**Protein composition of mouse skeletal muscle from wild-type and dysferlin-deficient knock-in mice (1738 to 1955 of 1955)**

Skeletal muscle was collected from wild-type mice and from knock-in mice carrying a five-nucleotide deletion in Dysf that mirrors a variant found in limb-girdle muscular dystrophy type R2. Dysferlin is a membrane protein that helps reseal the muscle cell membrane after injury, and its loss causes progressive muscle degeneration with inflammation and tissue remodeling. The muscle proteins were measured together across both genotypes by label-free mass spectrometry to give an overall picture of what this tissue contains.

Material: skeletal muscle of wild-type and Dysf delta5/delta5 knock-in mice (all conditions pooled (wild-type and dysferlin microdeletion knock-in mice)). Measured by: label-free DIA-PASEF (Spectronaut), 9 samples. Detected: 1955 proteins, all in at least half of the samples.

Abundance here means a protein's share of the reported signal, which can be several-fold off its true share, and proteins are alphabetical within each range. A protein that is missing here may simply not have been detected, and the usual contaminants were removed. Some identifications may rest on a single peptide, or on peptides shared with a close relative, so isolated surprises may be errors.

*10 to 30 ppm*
Symbol	Accession	Protein name
Aarsd1	Q3THG9	Alanyl-tRNA editing protein Aarsd1
Ank2	Q8C8R3	Ankyrin-2
Ap1g1	P22892	AP-1 complex subunit gamma-1
Ddx6	P54823	Probable ATP-dependent RNA helicase DDX6
Ehbp1l1	Q99MS7	EH domain-binding protein 1-like protein 1
Hcfc1	Q61191	Host cell factor 1
Kctd12	Q6WVG3	BTB/POZ domain-containing protein KCTD12
Nap1l1	P28656	Nucleosome assembly protein 1-like 1
Nop56	Q9D6Z1	Nucleolar protein 56
Pank4	Q80YV4	4'-phosphopantetheine phosphatase
Plin3	Q9DBG5	Perilipin-3
Ppm1a	P49443	Protein phosphatase 1A
Psmd5	Q8BJY1	26S proteasome non-ATPase regulatory subunit 5
Rcsd1	Q3UZA1	CapZ-interacting protein
Spryd4	Q91WK1	SPRY domain-containing protein 4
Tsfm	Q9CZR8	Elongation factor Ts, mitochondrial
Tuba3a	P05214	Tubulin alpha-3 chain
Uba3	Q8C878	NEDD8-activating enzyme E1 catalytic subunit

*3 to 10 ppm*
Symbol	Accession	Protein
Abca9	Q8K449	ATP-binding cassette sub-family A member 9
Abcc1	O35379	Multidrug resistance-associated protein 1
Ablim1	Q8K4G5	Actin-binding LIM protein 1
Acsl4	Q9QUJ7	Long-chain-fatty-acid--CoA ligase 4
Add1	Q9QYC0	Alpha-adducin
Adprhl1	Q8BGK2	Inactive ADP-ribosyltransferase ARH2
Agpat1	O35083	1-acyl-sn-glycerol-3-phosphate acyltransferase alpha
Akap12	Q9WTQ5	A-kinase anchor protein 12
Akr1b8	P45377	Aldose reductase-related protein 2
Aldh3a2	P47740	Aldehyde dehydrogenase family 3 member A2
Ano6	Q6P9J9	Anoctamin-6
Ap3b1	Q9Z1T1	AP-3 complex subunit beta-1
Apip	Q9WVQ5	Methylthioribulose-1-phosphate dehydratase
Arf4	P61750	ADP-ribosylation factor 4
Atp1b3	P97370	Sodium/potassium-transporting ATPase subunit beta-3
Atp6v1c1	Q9Z1G3	V-type proton ATPase subunit C 1
Atp6v1h	Q8BVE3	V-type proton ATPase subunit H
Atp8a1	P70704	Phospholipid-transporting ATPase IA
Bag6	Q9Z1R2	Large proline-rich protein BAG6
Bpgm	P15327	Bisphosphoglycerate mutase
Btf3l4	Q9CQH7	Transcription factor BTF3 homolog 4
Ca4	Q64444	Carbonic anhydrase 4
Cab39	Q06138	Calcium-binding protein 39
Cars2	Q8BYM8	Probable cysteine--tRNA ligase, mitochondrial
Cast	P51125	Calpastatin
Cdc5l	Q6A068	Cell division cycle 5-like protein
Cfap43	E9Q7R9	Cilia- and flagella-associated protein 43
Chchd6	Q91VN4	MICOS complex subunit Mic25
Cisd2	Q9CQB5	CDGSH iron-sulfur domain-containing protein 2
Clic5	Q8BXK9	Chloride intracellular channel protein 5
Coasy	Q9DBL7	Bifunctional coenzyme A synthase
Coq7	P97478	NADPH-dependent 3-demethoxyubiquinone 3-hydroxylase, mitochondrial
Ctdnep1	Q3TP92	CTD nuclear envelope phosphatase 1
Ctnna1	P26231	Catenin alpha-1
Ctps2	P70303	CTP synthase 2
Ctxnd2	A0A1B0GQX3	Cortexin domain containing 2
Cul4a	Q3TCH7	Cullin-4A
Dcaf7	P61963	DDB1- and CUL4-associated factor 7
Ddah1	Q9CWS0	N(G),N(G)-dimethylarginine dimethylaminohydrolase 1
Ddah2	Q99LD8	Putative hydrolase DDAH2
Dhx15	O35286	ATP-dependent RNA helicase DHX15
Dnaja1	P63037	DnaJ homolog subfamily A member 1
Dnajb6/Dnajb7	O54946	DnaJ homolog subfamily B member 6
Drg1	P32233	Developmentally-regulated GTP-binding protein 1
Dtx3l	Q3UIR3	E3 ubiquitin-protein ligase DTX3L
Eif2b2	Q99LD9	Translation initiation factor eIF2B subunit beta
Eif2b4	Q61749	Translation initiation factor eIF2B subunit delta
Eif3f	Q9DCH4	Eukaryotic translation initiation factor 3 subunit F
Eif4g2	Q62448	Eukaryotic translation initiation factor 4 gamma 2
Eif5b	Q05D44	Eukaryotic translation initiation factor 5B
Eloc	P83940	Elongin-C
Emd	O08579	Emerin
Enpep	P16406	Glutamyl aminopeptidase
Entpd1	P55772	Ectonucleoside triphosphate diphosphohydrolase 1
Eps15l1	Q60902	Epidermal growth factor receptor substrate 15-like 1
Erh	P84089	Enhancer of rudimentary homolog
Fkbp8	O35465	Peptidyl-prolyl cis-trans isomerase FKBP8
Flii	Q9JJ28	Protein flightless-1 homolog
Ftl1	P29391	Ferritin light chain 1
Gaa	P70699	Lysosomal alpha-glucosidase
Ganc	Q8BVW0	Neutral alpha-glucosidase C
Gfm2	Q8R2Q4	Ribosome-releasing factor 2, mitochondrial
Gfus	P23591	GDP-L-fucose synthase
Gpam	Q61586	Glycerol-3-phosphate acyltransferase 1, mitochondrial
Grb2	Q60631	Growth factor receptor-bound protein 2
Gsk3b	Q9WV60	Glycogen synthase kinase-3 beta
Gspt1	Q8R050	Eukaryotic peptide chain release factor GTP-binding subunit ERF3A
Gss	P51855	Glutathione synthetase
Gsto1	O09131	Glutathione S-transferase omega-1
Gstt2	Q61133	Glutathione S-transferase theta-2
Hbs1l	Q69ZS7	HBS1-like protein
Hnrnph2	P70333	Heterogeneous nuclear ribonucleoprotein H2
Hsdl1	Q8BTX9	Inactive hydroxysteroid dehydrogenase-like protein 1
Iba57	Q8CAK1	Iron-sulfur cluster assembly factor IBA57, mitochondrial
Ighv1-62-3/Ighv1-72	P01753	Ig heavy chain V region 186-1
Il1rap	Q61730	Interleukin-1 receptor accessory protein
Ipo9	Q91YE6	Importin-9
Kank2	Q8BX02	KN motif and ankyrin repeat domain-containing protein 2
Khdrbs1	Q60749	KH domain-containing, RNA-binding, signal transduction-associated protein 1
Ldhd	Q7TNG8	Probable D-lactate dehydrogenase, mitochondrial
Lgals3	P16110	Galectin-3
Lgals3bp	Q07797	Galectin-3-binding protein
Lgalsl	Q8VED9	Galectin-related protein
Lonp2	Q9DBN5	Lon protease homolog 2, peroxisomal
Map2k2	Q63932	Dual specificity mitogen-activated protein kinase kinase 2
Mapk9	Q9WTU6	Mitogen-activated protein kinase 9
Mapkapk2/Mapkapk3	P49138	MAP kinase-activated protein kinase 2
Mapre3	Q6PER3	Microtubule-associated protein RP/EB family member 3
Mcee	Q9D1I5	Methylmalonyl-CoA epimerase, mitochondrial
Mcts1	Q9DB27	Malignant T-cell-amplified sequence 1
Mecr	Q9DCS3	Enoyl-[acyl-carrier-protein] reductase, mitochondrial
Metap1	Q8BP48	Methionine aminopeptidase 1
Mfn2	Q80U63	Mitofusin-2
Mfsd3	Q5U419	Major facilitator superfamily domain-containing protein 3
Mgst1	Q91VS7	Microsomal glutathione S-transferase 1
Mlf2	Q99KX1	Myeloid leukemia factor 2
Mlycd	Q99J39	Malonyl-CoA decarboxylase, mitochondrial
Mob1b/Mob1a	Q8BPB0	MOB kinase activator 1B
Mrpl37	Q921S7	Large ribosomal subunit protein mL37
Mrps34	Q9JIK9	Small ribosomal subunit protein mS34
Mrps7	Q80X85	Small ribosomal subunit protein uS7m
Mrps9	Q9D7N3	Small ribosomal subunit protein uS9m
Mtx1	P47802	Metaxin-1
Mybbp1a	Q7TPV4	Myb-binding protein 1A
Myh14	Q6URW6	Myosin-14
Myl2	P51667	Myosin regulatory light chain 2, ventricular/cardiac muscle isoform
Naa25	Q8BWZ3	N-alpha-acetyltransferase 25, NatB auxiliary subunit
Naga	Q9QWR8	Alpha-N-acetylgalactosaminidase
Nagk	Q9QZ08	N-acetyl-D-glucosamine kinase
Nefh	P19246	Neurofilament heavy polypeptide
Nherf2	Q9JHL1	Na(+)/H(+) exchange regulatory cofactor NHE-RF2
Nme1	P15532	Nucleoside diphosphate kinase A
Nrp1	P97333	Neuropilin-1
Ntmt1	Q8R2U4	N-terminal Xaa-Pro-Lys N-methyltransferase 1
Obsl1	D3YYU8	Obscurin-like protein 1
Ociad2	Q9D8W7	OCIA domain-containing protein 2
Otub1	Q7TQI3	Ubiquitin thioesterase OTUB1
P4ha1	Q60715	Prolyl 4-hydroxylase subunit alpha-1
Paox	Q8C0L6	Peroxisomal N(1)-acetyl-spermine/spermidine oxidase
Parva	Q9EPC1	Alpha-parvin
Pds5b	Q4VA53	Sister chromatid cohesion protein PDS5 homolog B
Pgm3	Q9CYR6	Phosphoacetylglucosamine mutase
Pgrmc2	Q80UU9	Membrane-associated progesterone receptor component 2
Pip4k2b	Q80XI4	Phosphatidylinositol 5-phosphate 4-kinase type-2 beta
Pla2g7	Q60963	Platelet-activating factor acetylhydrolase
Poglut1	Q8BYB9	Protein O-glucosyltransferase 1
Ppif	Q99KR7	Peptidyl-prolyl cis-trans isomerase F, mitochondrial
Ppm1f	Q8CGA0	Protein phosphatase 1F
Ppp1ca	P62137	Serine/threonine-protein phosphatase PP1-alpha catalytic subunit
Ppp1r2	Q9DCL8	Protein phosphatase inhibitor 2
Ppp1r7	Q3UM45	Protein phosphatase 1 regulatory subunit 7
Ppp6r3	Q922D4	Serine/threonine-protein phosphatase 6 regulatory subunit 3
Prkacb	P68181	cAMP-dependent protein kinase catalytic subunit beta
Prkcb	P68404	Protein kinase C beta type
Prkcq	Q02111	Protein kinase C theta type
Prpsap1	Q9D0M1	Phosphoribosyl pyrophosphate synthase-associated protein 1
Psmg1	Q9JK23	Proteasome assembly chaperone 1
Ptcd3	Q14C51	Small ribosomal subunit protein mS39
Ptges2	Q8BWM0	Prostaglandin E synthase 2
Rab5a	Q9CQD1	Ras-related protein Rab-5A
Rab5b	P61021	Ras-related protein Rab-5B
Rad23a	P54726	UV excision repair protein RAD23 homolog A
Raly	Q64012	RNA-binding protein Raly
Rap2b	P61226	Ras-related protein Rap-2b
Rbmxl1	Q91VM5	RNA binding motif protein, X-linked-like-1
Retreg3	Q9CQV4	Reticulophagy regulator 3
Rif1	Q6PR54	Telomere-associated protein RIF1
Rmdn1	Q9DCV4	Regulator of microtubule dynamics protein 1
Rnmt	Q9D0L8	mRNA cap guanine-N(7) methyltransferase
Rpl38	Q9JJI8	Large ribosomal subunit protein eL38
RtcA	Q9D7H3	RNA 3'-terminal phosphate cyclase
S100a14	Q9D2Q8	Protein S100-A14
Scrn2	Q8VCA8	Secernin-2
Sdr9c7	Q8K3P0	Short-chain dehydrogenase/reductase family 9C member 7
Sec11a	Q9R0P6	Signal peptidase complex catalytic subunit SEC11A
Serpinb5	P70124	Serpin B5
Sf3a1	Q8K4Z5	Splicing factor 3A subunit 1
Slc27a4	Q91VE0	Long-chain fatty acid transport protein 4
Slmap	Q3URD3	Sarcolemmal membrane-associated protein
Snrnp40	Q6PE01	U5 small nuclear ribonucleoprotein 40 kDa protein
Spta1	P08032	Spectrin alpha chain, erythrocytic 1
Srrm2	Q8BTI8	Serine/arginine repetitive matrix protein 2
Ssb	P32067	Lupus La protein homolog
St3gal6	Q8VIB3	Type 2 lactosamine alpha-2,3-sialyltransferase
Stat1	P42225	Signal transducer and activator of transcription 1
Stat3	P42227	Signal transducer and activator of transcription 3
Sugt1	Q9CX34	Protein SGT1 homolog
Susd2	Q9DBX3	Sushi domain-containing protein 2
Tfrc	Q62351	Transferrin receptor protein 1
Thnsl2	Q80W22	Threonine synthase-like 2
Thoc2	B1AZI6	THO complex subunit 2
Thy1	P01831	Thy-1 membrane glycoprotein
Timm23	Q9WTQ8	Mitochondrial import inner membrane translocase subunit Tim23
Tiprl	Q8BH58	TIP41-like protein
Tmem143	Q8VD26	Transmembrane protein 143
Tomm34	Q9CYG7	Mitochondrial import receptor subunit TOM34
Top2b	Q64511	DNA topoisomerase 2-beta
Tpd52l2	Q9CYZ2	Tumor protein D54
Tra2b	P62996	Transformer-2 protein homolog beta
Trim55/Trim63/Trim54	G3X8Y1	Tripartite motif-containing 55
U2af2	P26369	Splicing factor U2AF 65 kDa subunit
Uba5	Q8VE47	Ubiquitin-like modifier-activating enzyme 5
Ubap2l	Q80X50	Ubiquitin-associated protein 2-like
Ubxn4	Q8VCH8	UBX domain-containing protein 4
Ucp1	P12242	Mitochondrial brown fat uncoupling protein 1
Ufl1	Q8CCJ3	E3 UFM1-protein ligase 1
Ufsp2	Q99K23	Ufm1-specific protease 2
Vmp1	Q99KU0	Vacuole membrane protein 1
Vps13a	Q5H8C4	Intermembrane lipid transfer protein VPS13A
Vwa1	Q8R2Z5	von Willebrand factor A domain-containing protein 1
Wnk1	P83741	Serine/threonine-protein kinase WNK1
Yif1b	Q9CX30	Protein YIF1B
Znf711	A2ANX9	Zinc finger protein 711

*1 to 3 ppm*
Gene	Accession	Description
Crot	Q9DC50	Peroxisomal carnitine O-octanoyltransferase
Dst	Q91ZU6	Dystonin
Herc4	Q6PAV2	Probable E3 ubiquitin-protein ligase HERC4
Osbpl9	A2A8Z1	Oxysterol-binding protein-related protein 9
Pex16	Q91XC9	Peroxisomal membrane protein PEX16
Rras2	P62071	Ras-related protein R-Ras2
Traf2	P39429	TNF receptor-associated factor 2